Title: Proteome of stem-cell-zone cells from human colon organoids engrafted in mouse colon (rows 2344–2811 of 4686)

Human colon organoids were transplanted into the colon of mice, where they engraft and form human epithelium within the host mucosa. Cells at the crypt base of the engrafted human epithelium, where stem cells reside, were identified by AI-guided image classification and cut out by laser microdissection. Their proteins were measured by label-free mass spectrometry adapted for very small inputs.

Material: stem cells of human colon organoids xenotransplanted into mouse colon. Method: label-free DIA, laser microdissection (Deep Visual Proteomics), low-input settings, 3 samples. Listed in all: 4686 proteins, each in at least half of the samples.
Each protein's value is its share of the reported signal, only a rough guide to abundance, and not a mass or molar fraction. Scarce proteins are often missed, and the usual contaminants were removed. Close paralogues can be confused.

Phosphatidylinositol 4-kinase alpha (PI4KA): 70 ppm; Kinesin light chain 1 (KLC1): 70 ppm; Transmembrane protein 214 (TMEM214): 70 ppm; Terminal uridylyltransferase 7 (TUT7): 70 ppm; UDP-N-acetylglucosamine--peptide N-acetylglucosaminyltransferase 110 kDa subunit (OGT): 70 ppm; Nuclear pore complex protein Nup98-Nup96 (NUP98): 70 ppm; Cancer-related nucleoside-triphosphatase (NTPCR): 70 ppm; Endoplasmic reticulum transmembrane helix translocase (ATP13A1): 70 ppm; Alpha-mannosidase 2 (MAN2A1): 70 ppm; Melanophilin (MLPH): 70 ppm; Conserved oligomeric Golgi complex subunit 2 (COG2): 70 ppm.
Zinc finger CCCH domain-containing protein 11A (ZC3H11A): 70 ppm; Protein O-GlcNAcase (OGA): 70 ppm; Ubiquitin-protein ligase E3A (UBE3A): 70 ppm; ADP-ribose glycohydrolase MACROD1 (MACROD1): 70 ppm; PDZ and LIM domain protein 3 (PDLIM3): 70 ppm; Protein NipSnap homolog 3A (NIPSNAP3A): 70 ppm; Pleckstrin homology domain-containing family S member 1 (PLEKHS1): 70 ppm; Grancalcin (GCA): 70 ppm; ATP-dependent 6-phosphofructokinase, muscle type (PFKM): 70 ppm; Fatty acid-binding protein, intestinal (FABP2): 69 ppm; Mitochondrial dicarboxylate carrier (SLC25A10): 69 ppm.
Protein DOP1B (DOP1B): 69 ppm; La-related protein 7 (LARP7): 69 ppm; Disabled homolog 2-interacting protein (DAB2IP): 69 ppm; Serine/threonine-protein phosphatase 2A activator (PTPA): 69 ppm; Glycogen debranching enzyme (AGL): 69 ppm; Replication factor C subunit 5 (RFC5): 69 ppm; Cytokine-like nuclear factor N-PAC (GLYR1): 69 ppm; Peptidyl-prolyl cis-trans isomerase-like 3 (PPIL3): 69 ppm; Sortilin-related receptor (SORL1): 69 ppm; Oxygen-dependent coproporphyrinogen-III oxidase, mitochondrial (CPOX): 69 ppm; ADP-ribosylation factor-binding protein GGA1 (GGA1): 69 ppm.
Protein Red (IK): 69 ppm; Serine hydrolase RBBP9 (RBBP9): 69 ppm; Mitochondrial 2-oxoglutarate/malate carrier protein (SLC25A11): 69 ppm; 2-methoxy-6-polyprenyl-1,4-benzoquinol methylase, mitochondrial (COQ5): 69 ppm; U3 small nucleolar RNA-interacting protein 2 (RRP9): 69 ppm; RNA polymerase II-associated protein 3 (RPAP3): 69 ppm; Prostamide/prostaglandin F synthase (PRXL2B): 69 ppm; Glycogen phosphorylase, muscle form (PYGM): 69 ppm; Aminopeptidase N (ANPEP): 69 ppm; Cullin-4B (CUL4B): 69 ppm; SPRY domain-containing protein 4 (SPRYD4): 69 ppm.
Rho guanine nucleotide exchange factor 10-like protein (ARHGEF10L): 68 ppm; Protein PML (PML): 68 ppm; GTP-binding protein 1 (GTPBP1): 68 ppm; Titin (TTN): 68 ppm; Partner of Y14 and mago (PYM1): 68 ppm; Rho GTPase-activating protein 18 (ARHGAP18): 68 ppm; Cation-independent mannose-6-phosphate receptor (IGF2R): 68 ppm; GTP-binding protein Rheb (RHEB): 68 ppm; 5'-nucleotidase domain-containing protein 1 (NT5DC1): 68 ppm; PRKC apoptosis WT1 regulator protein (PAWR): 68 ppm; U4/U6 small nuclear ribonucleoprotein Prp31 (PRPF31): 68 ppm.
V-type proton ATPase subunit F (ATP6V1F): 68 ppm; Smoothelin (SMTN): 68 ppm; Splicing factor 3A subunit 2 (SF3A2): 68 ppm; DNA mismatch repair protein Msh6 (MSH6): 68 ppm; Cysteine desulfurase (NFS1): 68 ppm; Protein phosphatase 1A (PPM1A): 68 ppm; Mitochondrial import receptor subunit TOM6 homolog (TOMM6): 68 ppm; Zinc transporter 7 (SLC30A7): 68 ppm; COMM domain-containing protein 2 (COMMD2): 68 ppm; Pyridoxal phosphate homeostasis protein (PLPBP): 68 ppm; Amine oxidase [flavin-containing] B (MAOB): 68 ppm.
Pumilio homolog 1 (PUM1): 68 ppm; Double-strand break repair protein MRE11 (MRE11): 68 ppm; ADP-ribosylation factor-like protein 8A (ARL8A): 68 ppm; Islet cell autoantigen 1 (ICA1): 68 ppm; FYVE and coiled-coil domain-containing protein 1 (FYCO1): 68 ppm; Complement C1q subcomponent subunit A (C1QA): 68 ppm; Small ribosomal subunit protein uS7m (MRPS7): 67 ppm; Golgin subfamily A member 2 (GOLGA2): 67 ppm; Eukaryotic translation elongation factor 1 epsilon-1 (EEF1E1): 67 ppm; Activity-dependent neuroprotector homeobox protein (ADNP): 67 ppm; Stromal interaction molecule 1 (STIM1): 67 ppm.
MYG1 exonuclease (MYG1): 67 ppm; Ras-related protein Ral-B (RALB): 67 ppm; Large ribosomal subunit protein uL18m (MRPL18): 67 ppm; Syntaxin-12 (STX12): 67 ppm; Scaffold attachment factor B1 (SAFB): 67 ppm; Prosaposin (PSAP): 67 ppm; Tyrosine-protein phosphatase non-receptor type 6 (PTPN6): 67 ppm; mRNA turnover protein 4 homolog (MRTO4): 67 ppm; Serine/threonine-protein phosphatase 2A 56 kDa regulatory subunit alpha isoform (PPP2R5A): 67 ppm; E3 ubiquitin-protein ligase CHIP (STUB1): 67 ppm; Y-box-binding protein 3 (YBX3): 67 ppm.
RNA-binding protein 26 (RBM26): 67 ppm; Nuclear factor NF-kappa-B p105 subunit (NFKB1): 67 ppm; Polypeptide N-acetylgalactosaminyltransferase 6 (GALNT6): 67 ppm; Developmentally-regulated GTP-binding protein 1 (DRG1): 67 ppm; COP9 signalosome complex subunit 5 (COPS5): 67 ppm; Retinol-binding protein 3 (RBP3): 67 ppm; Small ribosomal subunit protein mS25 (MRPS25): 67 ppm; Flavin-containing monooxygenase 5 (FMO5): 66 ppm; Glutathione S-transferase 3, mitochondrial (MGST3): 66 ppm; Vesicle transport through interaction with t-SNAREs homolog 1B (VTI1B): 66 ppm; Chromobox protein homolog 5 (CBX5): 66 ppm.
Casein kinase I isoform delta (CSNK1D): 66 ppm; NADH dehydrogenase [ubiquinone] 1 alpha subcomplex subunit 12 (NDUFA12): 66 ppm; Coatomer subunit gamma-2 (COPG2): 66 ppm; Serine/threonine-protein kinase WNK2 (WNK2): 66 ppm; 5'-AMP-activated protein kinase subunit beta-1 (PRKAB1): 66 ppm; Peroxisomal acyl-coenzyme A oxidase 1 (ACOX1): 66 ppm; NAD kinase 2, mitochondrial (NADK2): 66 ppm; Protein diaphanous homolog 1 (DIAPH1): 66 ppm; Cleavage and polyadenylation specificity factor subunit 7 (CPSF7): 66 ppm; MICOS complex subunit MIC26 (APOO): 66 ppm; Periplakin (PPL): 66 ppm.
Protein PBDC1 (PBDC1): 66 ppm; Splicing factor 45 (RBM17): 66 ppm; Monoglyceride lipase (MGLL): 66 ppm; NADH dehydrogenase [ubiquinone] iron-sulfur protein 6, mitochondrial (NDUFS6): 66 ppm; Ribosome biogenesis protein BRX1 homolog (BRIX1): 66 ppm; Kelch repeat and BTB domain-containing protein 11 (KBTBD11): 66 ppm; Sarcolemmal membrane-associated protein (SLMAP): 66 ppm; Alpha-methylacyl-CoA racemase (AMACR): 66 ppm; ADP-ribosylhydrolase ARH3 (ADPRS): 66 ppm; Ester hydrolase C11orf54 (C11orf54): 66 ppm; 4-aminobutyrate aminotransferase, mitochondrial (ABAT): 66 ppm.
Sec1 family domain-containing protein 1 (SCFD1): 66 ppm; Probable ATP-dependent RNA helicase DDX56 (DDX56): 66 ppm; Sphingosine-1-phosphate lyase 1 (SGPL1): 65 ppm; Phosphatidylserine lipase ABHD16A (ABHD16A): 65 ppm; Ubiquitin-like-conjugating enzyme ATG3 (ATG3): 65 ppm; Interferon-induced 35 kDa protein (IFI35): 65 ppm; Pseudouridylate synthase 1 homolog (PUS1): 65 ppm; Telomerase protein component 1 (TEP1): 65 ppm; Small ribosomal subunit protein uS9m (MRPS9): 65 ppm; Carboxypeptidase A4 (CPA4): 65 ppm; Large ribosomal subunit protein uL11m (MRPL11): 65 ppm.
Pancreatic adenocarcinoma up-regulated factor (ZG16B): 65 ppm; Band 4.1-like protein 1 (EPB41L1): 65 ppm; Tetratricopeptide repeat protein 19, mitochondrial (TTC19): 65 ppm; FAS-associated factor 1 (FAF1): 65 ppm; Ubiquitin-like protein 4A (UBL4A): 65 ppm; Deoxyuridine 5'-triphosphate nucleotidohydrolase, mitochondrial (DUT): 65 ppm; WD repeat and FYVE domain-containing protein 1 (WDFY1): 65 ppm; Nuclear factor 1 C-type (NFIC): 65 ppm; Gem-associated protein 5 (GEMIN5): 65 ppm; Tapasin-related protein (TAPBPL): 65 ppm; Mitochondrial import inner membrane translocase subunit Tim8 B (TIMM8B): 65 ppm.
E3 ubiquitin-protein ligase ZNF598 (ZNF598): 65 ppm; Charged multivesicular body protein 6 (CHMP6): 65 ppm; Translation machinery-associated protein 7 (TMA7): 65 ppm; Protein PRRC2C (PRRC2C): 65 ppm; ATP-dependent DNA/RNA helicase DHX36 (DHX36): 65 ppm; HLA class I histocompatibility antigen, alpha chain G (HLA-G): 65 ppm; Polypyrimidine tract-binding protein 3 (PTBP3): 65 ppm; Syntaxin-10 (STX10): 65 ppm; Histone chaperone ASF1A (ASF1A): 65 ppm; Selenide, water dikinase 1 (SEPHS1): 65 ppm; Ribosomal RNA processing protein 1 homolog A (RRP1): 65 ppm.
Cohesin subunit SA-2 (STAG2): 64 ppm; Parafibromin (CDC73): 64 ppm; Epithelial splicing regulatory protein 2 (ESRP2): 64 ppm; tRNA N6-adenosine threonylcarbamoyltransferase (OSGEP): 64 ppm; Oxaloacetate tautomerase FAHD1, mitochondrial (FAHD1): 64 ppm; Serine/threonine-protein phosphatase 2B catalytic subunit beta isoform (PPP3CB): 64 ppm; Transmembrane protein 87A (TMEM87A): 64 ppm; Galactose-1-phosphate uridylyltransferase (GALT): 64 ppm; Acyl-coenzyme A thioesterase 11 (ACOT11): 64 ppm; Glucosamine-6-phosphate deaminase 1 (GNPDA1): 64 ppm; THO complex subunit 5 (THOC5): 64 ppm.
Multifunctional procollagen lysine hydroxylase and glycosyltransferase LH3 (PLOD3): 64 ppm; Leucine-rich repeat flightless-interacting protein 2 (LRRFIP2): 64 ppm; Large ribosomal subunit protein bL27m (MRPL27): 64 ppm; Golgin subfamily A member 5 (GOLGA5): 64 ppm; Nuclear pore complex protein Nup88 (NUP88): 64 ppm; DNA-directed RNA polymerase II subunit RPB1 (POLR2A): 64 ppm; Large ribosomal subunit protein mL44 (MRPL44): 64 ppm; Caspase-7 (CASP7): 64 ppm; Sorting nexin-4 (SNX4): 64 ppm; GPI-anchor transamidase component GPAA1 (GPAA1): 64 ppm; Cytochrome b (MT-CYB): 64 ppm.
TOM1-like protein 2 (TOM1L2): 64 ppm; Monofunctional C1-tetrahydrofolate synthase, mitochondrial (MTHFD1L): 64 ppm; Nuclear pore complex protein Nup153 (NUP153): 64 ppm; Erbin (ERBIN): 64 ppm; Chitobiosyldiphosphodolichol beta-mannosyltransferase (ALG1): 64 ppm; Solute carrier family 67 member A1 (SLC67A1): 64 ppm; Protein diaphanous homolog 2 (DIAPH2): 63 ppm; Beta-2-microglobulin (B2M): 63 ppm; Peptidyl-prolyl cis-trans isomerase F, mitochondrial (PPIF): 63 ppm; U4/U6.U5 tri-snRNP-associated protein 1 (SART1): 63 ppm; Selenoprotein F (SELENOF): 63 ppm.
Laminin subunit gamma-2 (LAMC2): 63 ppm; Transcription factor p65 (RELA): 63 ppm; Metaxin-1 (MTX1): 63 ppm; Rho GTPase-activating protein 8 (ARHGAP8): 63 ppm; Synaptosomal-associated protein 29 (SNAP29): 63 ppm; Mitotic deacetylase-associated SANT domain protein (MIDEAS): 63 ppm; Acyl-coenzyme A synthetase ACSM4, mitochondrial (ACSM4): 63 ppm; NFU1 iron-sulfur cluster scaffold homolog, mitochondrial (NFU1): 63 ppm; Phospholipid hydroperoxide glutathione peroxidase GPX4 (GPX4): 63 ppm; RNA-binding protein 10 (RBM10): 63 ppm; HLA class I histocompatibility antigen, C alpha chain (HLA-C): 63 ppm.
Kinesin-like protein KIF2A (KIF2A): 63 ppm; Golgi membrane protein 1 (GOLM1): 63 ppm; 5'(3')-deoxyribonucleotidase, cytosolic type (NT5C): 62 ppm; NudC domain-containing protein 1 (NUDCD1): 62 ppm; SWI/SNF complex subunit SMARCC1 (SMARCC1): 62 ppm; Multivesicular body subunit 12A (MVB12A): 62 ppm; Switch-associated protein 70 (SWAP70): 62 ppm; TNF receptor-associated factor 2 (TRAF2): 62 ppm; Dual E2 ubiquitin-conjugating enzyme/E3 ubiquitin-protein ligase BIRC6 (BIRC6): 62 ppm; SWI/SNF-related matrix-associated actin-dependent regulator of chromatin subfamily B member 1 (SMARCB1): 62 ppm; Zinc transporter SLC39A7 (SLC39A7): 62 ppm.
Nuclear factor interleukin-3-regulated protein (NFIL3): 62 ppm; Interferon regulatory factor 6 (IRF6): 62 ppm; Phospholipid phosphatase 2 (PLPP2): 62 ppm; GATOR2 complex protein MIOS (MIOS): 62 ppm; STAM-binding protein (STAMBP): 62 ppm; Exosome complex component RRP42 (EXOSC7): 62 ppm; Putative lipid scramblase CLPTM1 (CLPTM1): 62 ppm; Phosphatidylinositol 5-phosphate 4-kinase type-2 gamma (PIP4K2C): 62 ppm; Adhesion G protein-coupled receptor E5 (ADGRE5): 62 ppm; Syntaxin-binding protein 1 (STXBP1): 62 ppm; Calmin (CLMN): 62 ppm.
Protein DDI1 homolog 2 (DDI2): 62 ppm; Tyrosine-protein phosphatase non-receptor type 1 (PTPN1): 62 ppm; Prostaglandin reductase 2 (PTGR2): 62 ppm; Ribosomal RNA small subunit methyltransferase NEP1 (EMG1): 62 ppm; Citramalyl-CoA lyase, mitochondrial (CLYBL): 62 ppm; Ubiquinol-cytochrome-c reductase complex assembly factor 3 (UQCC3): 62 ppm; Long-chain fatty acid transport protein 3 (SLC27A3): 62 ppm; Long-chain fatty acid transport protein 2 (SLC27A2): 62 ppm; Vacuolar protein sorting-associated protein 37C (VPS37C): 62 ppm; Vacuolar protein sorting-associated protein 4A (VPS4A): 62 ppm; Beta-2-syntrophin (SNTB2): 62 ppm.
CXXC motif containing zinc binding protein (CZIB): 62 ppm; Golgi-specific brefeldin A-resistance guanine nucleotide exchange factor 1 (GBF1): 62 ppm; U4/U6 small nuclear ribonucleoprotein Prp3 (PRPF3): 62 ppm; NudC domain-containing protein 2 (NUDCD2): 61 ppm; DNA fragmentation factor subunit alpha (DFFA): 61 ppm; TIP41-like protein (TIPRL): 61 ppm; Translocon-associated protein subunit gamma (SSR3): 61 ppm; Surfeit locus protein 6 (SURF6): 61 ppm; UPF0696 protein C11orf68 (C11orf68): 61 ppm; Deoxyribose-phosphate aldolase (DERA): 61 ppm; Chromatin modification-related protein MEAF6 (MEAF6): 61 ppm.
DNA-directed RNA polymerase II subunit RPB3 (POLR2C): 61 ppm; Rab GTPase-binding effector protein 2 (RABEP2): 61 ppm; CDP-diacylglycerol--inositol 3-phosphatidyltransferase (CDIPT): 61 ppm; Kelch-like ECH-associated protein 1 (KEAP1): 61 ppm; Ankyrin repeat and SOCS box protein 15 (ASB15): 61 ppm; DDB1- and CUL4-associated factor 7 (DCAF7): 61 ppm; Liprin-beta-2 (PPFIBP2): 61 ppm; Solute carrier family 12 member 7 (SLC12A7): 61 ppm; FK506-binding protein 15 (FKBP15): 61 ppm; Sorting nexin-15 (SNX15): 61 ppm; Elongin-C (ELOC): 61 ppm.
Epithelial discoidin domain-containing receptor 1 (DDR1): 61 ppm; L-2-hydroxyglutarate dehydrogenase, mitochondrial (L2HGDH): 61 ppm; Dystrophin (DMD): 61 ppm; Cullin-1 (CUL1): 61 ppm; C-terminal-binding protein 2 (CTBP2): 61 ppm; Ceramide synthase 6 (CERS6): 61 ppm; NIF3-like protein 1 (NIF3L1): 61 ppm; Nucleolar pre-ribosomal-associated protein 1 (URB1): 61 ppm; Nucleoside diphosphate kinase 3 (NME3): 61 ppm; Ankyrin-3 (ANK3): 61 ppm; Procollagen galactosyltransferase 1 (COLGALT1): 61 ppm.
Pogo transposable element with ZNF domain (POGZ): 61 ppm; Translation initiation factor eIF2B subunit gamma (EIF2B3): 61 ppm; Cullin-3 (CUL3): 61 ppm; Phosphorylated adapter RNA export protein (PHAX): 61 ppm; Delta-1-pyrroline-5-carboxylate dehydrogenase, mitochondrial (ALDH4A1): 60 ppm; YLP motif-containing protein 1 (YLPM1): 60 ppm; Mitochondrial intermediate peptidase (MIPEP): 60 ppm; Armadillo repeat-containing protein 10 (ARMC10): 60 ppm; NAD-dependent protein deacylase sirtuin-5, mitochondrial (SIRT5): 60 ppm; Leucine zipper transcription factor-like protein 1 (LZTFL1): 60 ppm; Gem-associated protein 2 (GEMIN2): 60 ppm.
Leukocyte receptor cluster member 9 (LENG9): 60 ppm; GRB10-interacting GYF protein 2 (GIGYF2): 60 ppm; Serine/threonine-protein kinase/endoribonuclease IRE2 (ERN2): 60 ppm; Thioredoxin-interacting protein (TXNIP): 60 ppm; Exosome complex component RRP40 (EXOSC3): 60 ppm; Serine/threonine-protein phosphatase 6 regulatory subunit 3 (PPP6R3): 60 ppm; Xaa-Arg dipeptidase (PM20D2): 60 ppm; N-myc-interactor (NMI): 60 ppm; Syntaxin-binding protein 6 (STXBP6): 60 ppm; Probable ATP-dependent RNA helicase DDX28 (DDX28): 60 ppm; Small ribosomal subunit protein uS12 (RPS23): 60 ppm.
POTE ankyrin domain family member J (POTEJ): 60 ppm; Proline-rich protein 15 (PRR15): 60 ppm; E3 ubiquitin-protein ligase RNF114 (RNF114): 60 ppm; Syndecan-1 (SDC1): 60 ppm; Guanine nucleotide-binding protein G(i) subunit alpha-1 (GNAI1): 60 ppm; Receptor-type tyrosine-protein phosphatase alpha (PTPRA): 60 ppm; Lymphoid-specific helicase (HELLS): 60 ppm; RNA polymerase II-associated factor 1 homolog (PAF1): 60 ppm; NADH dehydrogenase [ubiquinone] iron-sulfur protein 5 (NDUFS5): 60 ppm; Protein LSM12 (LSM12): 60 ppm; Poly(A)-specific ribonuclease PARN (PARN): 60 ppm.
Dehydrogenase/reductase SDR family member 7B (DHRS7B): 60 ppm; Sorting nexin-1 (SNX1): 60 ppm; Protein SEC13 homolog (SEC13): 60 ppm; Mitochondrial import receptor subunit TOM34 (TOMM34): 60 ppm; Ubiquitin-conjugating enzyme E2 J1 (UBE2J1): 60 ppm; Dystonin (DST): 60 ppm; Microtubule-actin cross-linking factor 1, isoforms 1/2/3/4/5 (MACF1): 60 ppm; Nucleoside diphosphate phosphatase ENTPD5 (ENTPD5): 59 ppm; Putative peptidyl-tRNA hydrolase PTRHD1 (PTRHD1): 59 ppm; Nuclear pore complex protein Nup133 (NUP133): 59 ppm; Delta-aminolevulinic acid dehydratase (ALAD): 59 ppm.
Deoxyribonuclease TATDN1 (TATDN1): 59 ppm; Exosome complex component RRP43 (EXOSC8): 59 ppm; SNW domain-containing protein 1 (SNW1): 59 ppm; Inactive C-alpha-formylglycine-generating enzyme 2 (SUMF2): 59 ppm; Isoamyl acetate-hydrolyzing esterase 1 homolog (IAH1): 59 ppm; NADH-ubiquinone oxidoreductase chain 1 (MT-ND1): 59 ppm; Protein LSM14 homolog A (LSM14A): 59 ppm; WD repeat-containing protein 18 (WDR18): 59 ppm; Elongin-B (ELOB): 59 ppm; Torsin-1A (TOR1A): 59 ppm; MMS19 nucleotide excision repair protein homolog (MMS19): 59 ppm.
Protein RRP5 homolog (PDCD11): 59 ppm; V-type proton ATPase subunit H (ATP6V1H): 59 ppm; Lipid scramblase CLPTM1L (CLPTM1L): 59 ppm; Ephrin type-B receptor 3 (EPHB3): 59 ppm; Ethanolamine-phosphate cytidylyltransferase (PCYT2): 59 ppm; Large ribosomal subunit protein mL45 (MRPL45): 59 ppm; Methionine aminopeptidase 2 (METAP2): 59 ppm; 1,4-alpha-glucan-branching enzyme (GBE1): 59 ppm; Doublecortin domain-containing protein 2 (DCDC2): 59 ppm; UDP-glucuronosyltransferase 2A3 (UGT2A3): 59 ppm; Tubulin polymerization-promoting protein (TPPP): 59 ppm.
Myelin protein zero-like protein 1 (MPZL1): 59 ppm; Utrophin (UTRN): 59 ppm; Replication protein A 14 kDa subunit (RPA3): 59 ppm; Vacuolar protein sorting-associated protein 33A (VPS33A): 59 ppm; SAFB-like transcription modulator (SLTM): 58 ppm; Carbonic anhydrase 2 (CA2): 58 ppm; [F-actin]-monooxygenase MICAL3 (MICAL3): 58 ppm; Protein PAT1 homolog 1 (PATL1): 58 ppm; NXPE family member 4 (NXPE4): 58 ppm; Actin nucleation-promoting factor WASL (WASL): 58 ppm; Sorting nexin-17 (SNX17): 58 ppm.
Vacuolar protein sorting-associated protein 11 homolog (VPS11): 58 ppm; Hydroxymethylglutaryl-CoA synthase, cytoplasmic (HMGCS1): 58 ppm; Syntaxin-binding protein 5 (STXBP5): 58 ppm; Protein LRATD2 (LRATD2): 58 ppm; Arf-GAP with coiled-coil, ANK repeat and PH domain-containing protein 2 (ACAP2): 58 ppm; Structural maintenance of chromosomes flexible hinge domain-containing protein 1 (SMCHD1): 58 ppm; Pyrroline-5-carboxylate reductase 2 (PYCR2): 58 ppm; Pescadillo homolog (PES1): 58 ppm; Secretoglobin family 1D member 2 (SCGB1D2): 58 ppm; Mitochondrial carrier homolog 1 (MTCH1): 58 ppm; CD166 antigen (ALCAM): 58 ppm.
Glutamate--cysteine ligase catalytic subunit (GCLC): 58 ppm; Mucin-13 (MUC13): 58 ppm; Integrin alpha-9 (ITGA9): 58 ppm; NADH dehydrogenase [ubiquinone] 1 alpha subcomplex assembly factor 4 (NDUFAF4): 58 ppm; Treacle protein (TCOF1): 58 ppm; Synaptojanin-2-binding protein (SYNJ2BP): 58 ppm; Exocyst complex component 1 (EXOC1): 58 ppm; Xanthine dehydrogenase/oxidase (XDH): 58 ppm; Glutathione S-transferase A4 (GSTA4): 58 ppm; General transcription factor IIF subunit 2 (GTF2F2): 58 ppm; Prostatic acid phosphatase (ACP3): 58 ppm.
NADH dehydrogenase [ubiquinone] 1 beta subcomplex subunit 7 (NDUFB7): 58 ppm; Pleckstrin homology domain-containing family A member 7 (PLEKHA7): 58 ppm; Large ribosomal subunit protein uL1m (MRPL1): 58 ppm; U8 snoRNA-decapping enzyme (NUDT16): 58 ppm; Immortalization up-regulated protein (IMUP): 58 ppm; DBIRD complex subunit ZNF326 (ZNF326): 58 ppm; Gamma-tubulin complex component 2 (TUBGCP2): 58 ppm; Protein phosphatase methylesterase 1 (PPME1): 57 ppm; Prostaglandin reductase 3 (PTGR3): 57 ppm; Pyrroline-5-carboxylate reductase 1, mitochondrial (PYCR1): 57 ppm; CD2 antigen cytoplasmic tail-binding protein 2 (CD2BP2): 57 ppm.
Protein unc-80 homolog (UNC80): 57 ppm; Cullin-5 (CUL5): 57 ppm; Protein argonaute-1 (AGO1): 57 ppm; Antigen peptide transporter 2 (TAP2): 57 ppm; Small ribosomal subunit protein mS35 (MRPS35): 57 ppm; Protein furry homolog-like (FRYL): 57 ppm; Probable tRNA(His) guanylyltransferase (THG1L): 57 ppm; Serine/threonine-protein kinase N2 (PKN2): 57 ppm; Alcohol dehydrogenase 6 (ADH6): 57 ppm; Paired amphipathic helix protein Sin3a (SIN3A): 57 ppm; Putative GTP-binding protein 6 (GTPBP6): 57 ppm.
Vacuolar protein sorting-associated protein 51 homolog (VPS51): 57 ppm; U6 snRNA-associated Sm-like protein LSm7 (LSM7): 57 ppm; Zinc finger protein 638 (ZNF638): 57 ppm; Trafficking protein particle complex subunit 4 (TRAPPC4): 57 ppm; Dehydrogenase/reductase SDR family member 11 (DHRS11): 57 ppm; Thrombospondin-1 (THBS1): 57 ppm; Trans-Golgi network integral membrane protein 2 (TGOLN2): 57 ppm; RasGAP-activating-like protein 1 (RASAL1): 57 ppm; 60S ribosomal export protein NMD3 (NMD3): 57 ppm; Thymocyte nuclear protein 1 (THYN1): 57 ppm; Peptide deformylase, mitochondrial (PDF): 57 ppm.
F-BAR domain only protein 2 (FCHO2): 57 ppm; Cilia- and flagella-associated protein 20 (CFAP20): 57 ppm; Ribosomal biogenesis protein LAS1L (LAS1L): 56 ppm; Adenylosuccinate lyase (ADSL): 56 ppm; Proteasome assembly chaperone 2 (PSMG2): 56 ppm; Inner nuclear membrane protein Man1 (LEMD3): 56 ppm; Transmembrane emp24 domain-containing protein 3 (TMED3): 56 ppm; Translation initiation factor eIF2B subunit delta (EIF2B4): 56 ppm; Man(5)GlcNAc(2)-PP-dolichol translocation protein RFT1 (RFT1): 56 ppm; Transcriptional repressor p66-beta (GATAD2B): 56 ppm; E3 ubiquitin-protein ligase UBR2 (UBR2): 56 ppm.
Cystathionine beta-synthase (CBS): 56 ppm; Deoxycytidylate deaminase (DCTD): 56 ppm; Oxysterol-binding protein-related protein 8 (OSBPL8): 56 ppm; Protein SCO2 homolog, mitochondrial (SCO2): 56 ppm; COP9 signalosome complex subunit 7a (COPS7A): 56 ppm; 1-acyl-sn-glycerol-3-phosphate acyltransferase epsilon (AGPAT5): 56 ppm; Target of Myb1 membrane trafficking protein (TOM1): 56 ppm; Large ribosomal subunit protein uL4m (MRPL4): 56 ppm; SH3 domain-binding protein 1 (SH3BP1): 56 ppm; PRKCA-binding protein (PICK1): 56 ppm; LIM and senescent cell antigen-like-containing domain protein 1 (LIMS1): 56 ppm.
Structural maintenance of chromosomes protein 2 (SMC2): 56 ppm; Coiled-coil domain-containing protein 90B, mitochondrial (CCDC90B): 56 ppm; Deoxyribonuclease-2-alpha (DNASE2): 56 ppm; Microfibrillar-associated protein 1 (MFAP1): 56 ppm; Serine/threonine-protein phosphatase 2A 56 kDa regulatory subunit epsilon isoform (PPP2R5E): 56 ppm; Beta-adrenergic receptor kinase 1 (GRK2): 56 ppm; Leucine--tRNA ligase, mitochondrial (LARS2): 56 ppm; Nuclear factor NF-kappa-B p100 subunit (NFKB2): 56 ppm; Uveal autoantigen with coiled-coil domains and ankyrin repeats (UACA): 56 ppm; Mitochondrial import receptor subunit TOM5 homolog (TOMM5): 56 ppm; A-kinase anchor protein 13 (AKAP13): 56 ppm.
Nuclear RNA export factor 1 (NXF1): 55 ppm; 2-amino-3-ketobutyrate coenzyme A ligase, mitochondrial (GCAT): 55 ppm; mRNA cap guanine-N(7) methyltransferase (RNMT): 55 ppm; Sialidase-2 (NEU2): 55 ppm; Nucleus accumbens-associated protein 1 (NACC1): 55 ppm; Nebulette (NEBL): 55 ppm; Desmin (DES): 55 ppm; Phosphopantothenate--cysteine ligase (PPCS): 55 ppm; Ankyrin repeat and KH domain-containing protein 1 (ANKHD1): 55 ppm; Torsin-1A-interacting protein 1 (TOR1AIP1): 55 ppm; RNA polymerase-associated protein RTF1 homolog (RTF1): 55 ppm.
Replication factor C subunit 4 (RFC4): 55 ppm; Signal recognition particle subunit SRP72 (SRP72): 55 ppm; Elongator complex protein 1 (ELP1): 55 ppm; Claudin-4 (CLDN4): 55 ppm; Dr1-associated corepressor (DRAP1): 55 ppm; ATP-dependent zinc metalloprotease YME1L1 (YME1L1): 55 ppm; Vacuolar-sorting protein SNF8 (SNF8): 55 ppm; Protein Dr1 (DR1): 55 ppm; Phosphoribosyl pyrophosphate synthase-associated protein 1 (PRPSAP1): 55 ppm; WD repeat-containing protein 44 (WDR44): 55 ppm; Ribonucleoside-diphosphate reductase large subunit (RRM1): 55 ppm.
Coiled-coil domain-containing protein 9 (CCDC9): 55 ppm; Vang-like protein 1 (VANGL1): 55 ppm; Lysine-specific histone demethylase 1A (KDM1A): 55 ppm; MICOS complex subunit MIC25 (CHCHD6): 55 ppm; TBC1 domain family member 4 (TBC1D4): 55 ppm; Sigma non-opioid intracellular receptor 1 (SIGMAR1): 55 ppm; H/ACA ribonucleoprotein complex subunit 2 (NHP2): 55 ppm; WD repeat-containing protein 48 (WDR48): 54 ppm; Alanine--tRNA ligase, mitochondrial (AARS2): 54 ppm; CKLF-like MARVEL transmembrane domain-containing protein 4 (CMTM4): 54 ppm; TATA-binding protein-associated factor 2N (TAF15): 54 ppm.
Serine palmitoyltransferase 2 (SPTLC2): 54 ppm; Ornithine transcarbamylase, mitochondrial (OTC): 54 ppm; Serine/threonine-protein phosphatase 2A 56 kDa regulatory subunit gamma isoform (PPP2R5C): 54 ppm; 3-ketodihydrosphingosine reductase (KDSR): 54 ppm; Ubiquitin-like modifier-activating enzyme ATG7 (ATG7): 54 ppm; RNA 3'-terminal phosphate cyclase (RTCA): 54 ppm.